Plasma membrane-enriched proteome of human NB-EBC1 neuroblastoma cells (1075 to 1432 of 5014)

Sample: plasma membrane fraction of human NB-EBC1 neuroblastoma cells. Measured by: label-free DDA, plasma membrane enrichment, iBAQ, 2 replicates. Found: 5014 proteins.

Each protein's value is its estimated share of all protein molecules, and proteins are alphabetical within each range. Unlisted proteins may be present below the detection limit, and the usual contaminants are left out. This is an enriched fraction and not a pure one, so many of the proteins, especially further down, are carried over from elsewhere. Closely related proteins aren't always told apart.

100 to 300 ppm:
gene_name	protein_name
AIFM1	Apoptosis-inducing factor 1, mitochondrial
ANKRD46	Ankyrin repeat domain-containing protein 46
ARCN1	Coatomer subunit delta
ARL15	ADP-ribosylation factor-like protein 15
ARPC1A	Actin-related protein 2/3 complex subunit 1A
ATP2B3	Plasma membrane calcium-transporting ATPase 3
BLOC1S2	Biogenesis of lysosome-related organelles complex 1 subunit 2
CAPN5	Calpain-5
CARHSP1	Calcium-regulated heat-stable protein 1
CDKN2AIPNL	CDKN2AIP N-terminal-like protein
CHMP1A	Charged multivesicular body protein 1a
CHORDC1	Cysteine and histidine-rich domain-containing protein 1
CNN3	Calponin-3
COA3	Cytochrome c oxidase assembly factor 3 homolog, mitochondrial
COPG1	Coatomer subunit gamma-1
COX20	Cytochrome c oxidase assembly protein COX20, mitochondrial
CPT1A	Carnitine O-palmitoyltransferase 1, liver isoform
CRELD1	Protein disulfide isomerase CRELD1
CS	Citrate synthase, mitochondrial
CSNK1G1	Casein kinase I isoform gamma-1
CYRIB	CYFIP-related Rac1 interactor B
DAG1	Dystroglycan 1
DAZ3/DAZ2/DAZ4/…	Deleted in azoospermia protein 3
DBNL	Drebrin-like protein
DDX39B	Spliceosome RNA helicase DDX39B
DIPK2A	Divergent protein kinase domain 2A
DYNC1LI1	Cytoplasmic dynein 1 light intermediate chain 1
EFNA3	Ephrin-A3
EIF3M	Eukaryotic translation initiation factor 3 subunit M
EIF6	Eukaryotic translation initiation factor 6
ENY2	Transcription and mRNA export factor ENY2
ERGIC1	Endoplasmic reticulum-Golgi intermediate compartment protein 1
ERGIC3	Endoplasmic reticulum-Golgi intermediate compartment protein 3
EXTL2	Exostosin-like 2
FKBP9	Peptidyl-prolyl cis-trans isomerase FKBP9
FLRT3	Leucine-rich repeat transmembrane protein FLRT3
FMNL2	Formin-like protein 2
GCN1	Stalled ribosome sensor GCN1
GM2A	Ganglioside GM2 activator
GNG7	Guanine nucleotide-binding protein G(I)/G(S)/G(O) subunit gamma-7
GOLIM4	Golgi integral membrane protein 4
GORASP2	Golgi reassembly-stacking protein 2
HDGF	Hepatoma-derived growth factor
HNRNPR	Heterogeneous nuclear ribonucleoprotein R
HSD17B7	3-keto-steroid reductase/17-beta-hydroxysteroid dehydrogenase 7
IDH1	Isocitrate dehydrogenase [NADP] cytoplasmic
IGF1R	Insulin-like growth factor 1 receptor
ITGA1	Integrin alpha-1
ITGA7	Integrin alpha-7
ITGAV	Integrin alpha-V
LAMB1	Laminin subunit beta-1
LANCL1	Glutathione S-transferase LANCL1
LMBRD2	G-protein coupled receptor-associated protein LMBRD2
LSAMP	Limbic system-associated membrane protein
LSM2	U6 snRNA-associated Sm-like protein LSm2
MAGOH	Protein mago nashi homolog
MARS1	Methionine--tRNA ligase, cytoplasmic
MAT2A	S-adenosylmethionine synthase isoform type-2
MFSD5	Molybdate-anion transporter
MPZL1	Myelin protein zero-like protein 1
MTDH	Protein LYRIC
NCS1	Neuronal calcium sensor 1
NDUFA10	NADH dehydrogenase [ubiquinone] 1 alpha subcomplex subunit 10, mitochondrial
NDUFA11	NADH dehydrogenase [ubiquinone] 1 alpha subcomplex subunit 11
NDUFA3	NADH dehydrogenase [ubiquinone] 1 alpha subcomplex subunit 3
NDUFA9	NADH dehydrogenase [ubiquinone] 1 alpha subcomplex subunit 9, mitochondrial
NDUFAB1	Acyl carrier protein, mitochondrial
NDUFB8	NADH dehydrogenase [ubiquinone] 1 beta subcomplex subunit 8, mitochondrial
NDUFV2	NADH dehydrogenase [ubiquinone] flavoprotein 2, mitochondrial
NGFR	Tumor necrosis factor receptor superfamily member 16
NPY	Pro-neuropeptide Y
NUMA1	Nuclear mitotic apparatus protein 1
PARK7	Parkinson disease protein 7
PDCD6IP	Programmed cell death 6-interacting protein
PFDN2	Prefoldin subunit 2
PLEKHA6	Pleckstrin homology domain-containing family A member 6
PLXNA1	Plexin-A1
PPP3CA	Protein phosphatase 3 catalytic subunit alpha
PSMA7	Proteasome subunit alpha type-7
PSMC1	26S proteasome regulatory subunit 4
PSMD11	26S proteasome non-ATPase regulatory subunit 11
PTPN11	Tyrosine-protein phosphatase non-receptor type 11
RAB5A	Ras-related protein Rab-5A
RAB9B	Ras-related protein Rab-9B
RPL35A	Large ribosomal subunit protein eL33
RRAGC	Ras-related GTP-binding protein C
RUSF1	RUS family member 1
S100A6	Protein S100-A6
SAMM50	Sorting and assembly machinery component 50 homolog
SCRN1	Secernin-1
SDF2L1	Stromal cell-derived factor 2-like protein 1
SLC18A1	Chromaffin granule amine transporter
SLC35F2	Solute carrier family 35 member F2
SLC39A3	Zinc transporter ZIP3
SLC7A2	Cationic amino acid transporter 2
SPARC	SPARC
SRSF7	Serine/arginine-rich splicing factor 7
STARD3	StAR-related lipid transfer protein 3
STX1B	Syntaxin-1B
SUGP2	SURP and G-patch domain-containing protein 2
SYT4	Synaptotagmin-4
TAX1BP1	Tax1-binding protein 1
TM7SF3	Transmembrane 7 superfamily member 3
TMEM165	Putative divalent cation/proton antiporter TMEM165
TMEM179B	Transmembrane protein 179B
TMEM222	Transmembrane protein 222
TMSB15B/TMSB15A	Thymosin beta-15B
TMX4	Thioredoxin-related transmembrane protein 4
TPD52	Tumor protein D52
TRIM28	Transcription intermediary factor 1-beta
TWF2	Twinfilin-2
UBAC2	Ubiquitin-associated domain-containing protein 2
UBXN1	UBX domain-containing protein 1
VDAC3	Non-selective voltage-gated ion channel VDAC3
VPS35	Vacuolar protein sorting-associated protein 35
VPS37C	Vacuolar protein sorting-associated protein 37C
YARS1	Tyrosine--tRNA ligase, cytoplasmic
YES1	Tyrosine-protein kinase Yes

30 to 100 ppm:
symbol	protein_name
ABCB11	Bile salt export pump
ABCC4	ATP-binding cassette sub-family C member 4
ABI1	Abl interactor 1
ABI2	Abl interactor 2
ACAA1	3-ketoacyl-CoA thiolase, peroxisomal
ACTR1A	Alpha-centractin
ADAM22	Disintegrin and metalloproteinase domain-containing protein 22
ADH5	Alcohol dehydrogenase class-3
AGTRAP	Type-1 angiotensin II receptor-associated protein
AIP	AH receptor-interacting protein
AK2	Adenylate kinase 2, mitochondrial
ALDOC	Fructose-bisphosphate aldolase C
ALG1	Chitobiosyldiphosphodolichol beta-mannosyltransferase
ALG10/ALG10B	Dol-P-Glc:Glc(2)Man(9)GlcNAc(2)-PP-Dol alpha-1,2-glucosyltransferase
AP2S1	AP-2 complex subunit sigma
APEX1	DNA repair nuclease/redox regulator APEX1
ATAD1	Outer mitochondrial transmembrane helix translocase
ATG3	Ubiquitin-like-conjugating enzyme ATG3
ATP13A3	Polyamine-transporting ATPase 13A3
ATP2C1	Calcium-transporting ATPase type 2C member 1
ATP5PB	ATP synthase peripheral stalk subunit b, mitochondrial
ATP6AP2	Renin receptor
BAG2	BAG family molecular chaperone regulator 2
BCAS2	Pre-mRNA-splicing factor SPF27
BET1L	BET1-like protein
BTF3	Transcription factor BTF3
BTF3L4	Transcription factor BTF3 homolog 4
BTN2A1	Butyrophilin subfamily 2 member A1
BZW1	eIF5-mimic protein 2
C19orf25	UPF0449 protein C19orf25
CAD	Multifunctional protein CAD
CADM2	Cell adhesion molecule 2
CADM3	Cell adhesion molecule 3
CAMKV	CaM kinase-like vesicle-associated protein
CANT1	Soluble calcium-activated nucleotidase 1
CAT	Catalase
CBX3	Chromobox protein homolog 3
CDC42SE2	CDC42 small effector protein 2
CDK5	Cyclin-dependent kinase 5
CDKAL1	Threonylcarbamoyladenosine tRNA methylthiotransferase
CHMP6	Charged multivesicular body protein 6
CLCN6	H(+)/Cl(-) exchange transporter 6
CMTM7	CKLF-like MARVEL transmembrane domain-containing protein 7
CNDP2	Cytosolic non-specific dipeptidase
CNPY3	Protein canopy homolog 3
COLGALT1	Procollagen galactosyltransferase 1
COPB2	Coatomer subunit beta'
COPS8	COP9 signalosome complex subunit 8
CRTAP	Cartilage-associated protein
CSNK1G3	Casein kinase I isoform gamma-3
CSRP1	Cysteine and glycine-rich protein 1
CTSA	Lysosomal protective protein
CXADR	Coxsackievirus and adenovirus receptor
CYFIP1	Cytoplasmic FMR1-interacting protein 1
DAGLB	Diacylglycerol lipase-beta
DCX	Neuronal migration protein doublecortin
DNAAF5	Dynein axonemal assembly factor 5
DNAJA2	DnaJ homolog subfamily A member 2
DNAJC3	DnaJ homolog subfamily C member 3
DOCK7	Dedicator of cytokinesis protein 7
EEF1D	Elongation factor 1-delta
EFR3B	Protein EFR3 homolog B
EIF2S1	Eukaryotic translation initiation factor 2 subunit 1
EIF3F	Eukaryotic translation initiation factor 3 subunit F
EIF4A3	Eukaryotic initiation factor 4A-III
EIF5	Eukaryotic translation initiation factor 5
ELOB	Elongin-B
EMILIN1	EMILIN-1
EPB41L5	Band 4.1-like protein 5
EWSR1	RNA-binding protein EWS
FIBP	Acidic fibroblast growth factor intracellular-binding protein
FKBP1A	Peptidyl-prolyl cis-trans isomerase FKBP1A
FUS	RNA-binding protein FUS
FYN	Tyrosine-protein kinase Fyn
GABRB3	Gamma-aminobutyric acid receptor subunit beta-3
GARS1	Glycine--tRNA ligase
GART	Trifunctional purine biosynthetic protein adenosine-3
GDAP1L1	Ganglioside-induced differentiation-associated protein 1-like 1
GDPD1	Lysophospholipase D GDPD1
GGCT	Gamma-glutamylcyclotransferase
GGH	Gamma-glutamyl hydrolase
GPAT4	Glycerol-3-phosphate acyltransferase 4
GPR89B/GPR89A	Golgi pH regulator B
H1-3	Histone H1.3
HAT1	Histone acetyltransferase type B catalytic subunit
HCCS	Holocytochrome c-type synthase
HNRNPA0	Heterogeneous nuclear ribonucleoprotein A0
HNRNPA3	Heterogeneous nuclear ribonucleoprotein A3
HPCAL1	Hippocalcin-like protein 1
HYAL2	Hyaluronidase-2
HYCC1	Hyccin
ICAM2	Intercellular adhesion molecule 2
IGF2BP3	Insulin-like growth factor 2 mRNA-binding protein 3
IPO7	Importin-7
ISLR2	Immunoglobulin superfamily containing leucine-rich repeat protein 2
ITGB5	Integrin beta-5
JAM3	Junctional adhesion molecule C
JPT1	Jupiter microtubule associated homolog 1
KIAA0319L	Dyslexia-associated protein KIAA0319-like protein
KLC1	Kinesin light chain 1
LARS1	Leucine--tRNA ligase, cytoplasmic
LETM1	Mitochondrial proton/calcium exchanger protein
LGMN	Legumain
LPCAT2	Lysophosphatidylcholine acyltransferase 2
LPGAT1	Acyl-CoA:lysophosphatidylglycerol acyltransferase 1
LRRC8C	Volume-regulated anion channel subunit LRRC8C
LSS	Lanosterol synthase
LZTS1	Leucine zipper putative tumor suppressor 1
MACROH2A1	Core histone macro-H2A.1
MAGED2	Melanoma-associated antigen D2
MAGT1	Dolichyl-diphosphooligosaccharide--protein glycosyltransferase subunit MAGT1
MAOA	Amine oxidase [flavin-containing] A
MAPK1	Mitogen-activated protein kinase 1
MCC	Colorectal mutant cancer protein
MFAP3	Microfibril-associated glycoprotein 3
MINPP1	Multiple inositol polyphosphate phosphatase 1
MLF2	Myeloid leukemia factor 2
MOB1A/MOB1B	MOB kinase activator 1A
MRPS23	Small ribosomal subunit protein mS23
MSMO1	Methylsterol monooxygenase 1
NAP1L4	Nucleosome assembly protein 1-like 4
NAPG	Gamma-soluble NSF attachment protein
NASP	Nuclear autoantigenic sperm protein
NDRG3	Protein NDRG3
NDUFA12	NADH dehydrogenase [ubiquinone] 1 alpha subcomplex subunit 12
NDUFB11	NADH dehydrogenase [ubiquinone] 1 beta subcomplex subunit 11, mitochondrial
NDUFB9	NADH dehydrogenase [ubiquinone] 1 beta subcomplex subunit 9
NDUFS2	NADH dehydrogenase [ubiquinone] iron-sulfur protein 2, mitochondrial
NDUFS4	NADH dehydrogenase [ubiquinone] iron-sulfur protein 4, mitochondrial
NDUFS8	NADH dehydrogenase [ubiquinone] iron-sulfur protein 8, mitochondrial
NEGR1	Neuronal growth regulator 1
NINJ1	Ninjurin-1
NNT	NAD(P) transhydrogenase, mitochondrial
NRP1	Neuropilin-1
NUP210	Nuclear pore membrane glycoprotein 210
NUP93	Nuclear pore complex protein Nup93
OTUB1	Ubiquitin thioesterase OTUB1
OTULINL	Inactive ubiquitin thioesterase OTULINL
PABPC1	Polyadenylate-binding protein 1
PAFAH1B3	Platelet-activating factor acetylhydrolase IB subunit alpha1
PAK2	Serine/threonine-protein kinase PAK 2
PALS1	Protein PALS1
PEX19	Peroxisomal biogenesis factor 19
PEX3	Peroxisomal biogenesis factor 3
PFDN1	Prefoldin subunit 1
PHOX2A	Paired mesoderm homeobox protein 2A
PHPT1	14 kDa phosphohistidine phosphatase
PI4KA	Phosphatidylinositol 4-kinase alpha
PICALM	Phosphatidylinositol-binding clathrin assembly protein
PIN1	Peptidyl-prolyl cis-trans isomerase NIMA-interacting 1
PIN4	Peptidyl-prolyl cis-trans isomerase NIMA-interacting 4
PKP4	Plakophilin-4
PLXNA2	Plexin-A2
POFUT1	GDP-fucose protein O-fucosyltransferase 1
PPP1R14B	Protein phosphatase 1 regulatory subunit 14B
PRKACB	cAMP-dependent protein kinase catalytic subunit beta
PRNP	Major prion protein
PRPF8	Pre-mRNA-processing-splicing factor 8
PRPS1	Ribose-phosphate pyrophosphokinase 1
PSAT1	Phosphoserine aminotransferase
PSEN2	Presenilin-2
PSMB4	Proteasome subunit beta type-4
PSMB6	Proteasome subunit beta type-6
PSMC2	26S proteasome regulatory subunit 7
PSMD1	26S proteasome non-ATPase regulatory subunit 1
PSMD3	26S proteasome non-ATPase regulatory subunit 3
PSME1	Proteasome activator complex subunit 1
PSME2	Proteasome activator complex subunit 2
PSME3	Proteasome activator complex subunit 3
PTMA	Prothymosin alpha
PTP4A2	Protein tyrosine phosphatase type IVA 2
PTPRF	Receptor-type tyrosine-protein phosphatase F
QARS1	Glutamine--tRNA ligase
RAB23	Ras-related protein Rab-23
RAB29	Ras-related protein Rab-7L1
RAB32	Ras-related protein Rab-32
RBBP7	Histone-binding protein RBBP7
RECQL	ATP-dependent DNA helicase Q1
REEP2	Receptor expression-enhancing protein 2
RET	Proto-oncogene tyrosine-protein kinase receptor Ret
RMC1	Regulator of MON1-CCZ1 complex
RNF13	E3 ubiquitin-protein ligase RNF13
RNF167	E3 ubiquitin-protein ligase RNF167
RPA3	Replication protein A 14 kDa subunit
RPS15	Small ribosomal subunit protein uS19
RSPRY1	RING finger and SPRY domain-containing protein 1
SAR1A	Small COPII coat GTPase SAR1A
SDF2	Stromal cell-derived factor 2
SDF4	45 kDa calcium-binding protein
SEC63	Translocation protein SEC63 homolog
SF3B6	Splicing factor 3B subunit 6
SFT2D3	Vesicle transport protein SFT2C
SH3GL1	Endophilin-A2
SLC11A2	Natural resistance-associated macrophage protein 2
SLC22A17	Solute carrier family 22 member 17
SLC33A1	Acetyl-coenzyme A transporter 1
SLC35G2	Solute carrier family 35 member G2
SLC37A3	Sugar phosphate exchanger 3
SLC39A1	Zinc transporter ZIP1
SLC39A6	Zinc transporter ZIP6
SLC4A8	Electroneutral sodium bicarbonate exchanger 1
SNAP23	Synaptosomal-associated protein 23
SNRNP200	U5 small nuclear ribonucleoprotein 200 kDa helicase
SNRPE	Small nuclear ribonucleoprotein E
SPG21	Maspardin
SPRYD7	SPRY domain-containing protein 7
SRPRA	Signal recognition particle receptor subunit alpha
STRA6	Receptor for retinol uptake STRA6
STUB1	E3 ubiquitin-protein ligase CHIP
SUMF2	Inactive C-alpha-formylglycine-generating enzyme 2
TBCB	Tubulin-folding cofactor B
TMBIM6	Bax inhibitor 1
TMED1	Transmembrane emp24 domain-containing protein 1
TMED3	Transmembrane emp24 domain-containing protein 3
TMEM237	Transmembrane protein 237
TMEM59	Transmembrane protein 59
TMEM98	Transmembrane protein 98
TMUB1	Transmembrane and ubiquitin-like domain-containing protein 1
TOP1	DNA topoisomerase 1
TOR1A	Torsin-1A
TPST1	Protein-tyrosine sulfotransferase 1
TSNAX	Translin-associated protein X
TSPAN15	Tetraspanin-15
TSPAN9	Tetraspanin-9
TTC7B	Tetratricopeptide repeat protein 7B
TUBB6	Tubulin beta-6 chain
TUSC3	Dolichyl-diphosphooligosaccharide--protein glycosyltransferase subunit TUSC3
TXNDC15	Thioredoxin domain-containing protein 15
TXNL1	Thioredoxin-like protein 1
UBA5	Ubiquitin-like modifier-activating enzyme 5
UBQLN1	Ubiquilin-1
UCHL5	Ubiquitin carboxyl-terminal hydrolase isozyme L5
UQCRC1	Cytochrome b-c1 complex subunit 1, mitochondrial
UQCRFS1/UQCRFS1P1	Cytochrome b-c1 complex subunit Rieske, mitochondrial
VAT1	Synaptic vesicle membrane protein VAT-1 homolog
VPS28	Vacuolar protein sorting-associated protein 28 homolog
VPS37B	Vacuolar protein sorting-associated protein 37B
WDR1	WD repeat-containing protein 1
YIPF3	Protein YIPF3
YIPF4	Protein YIPF4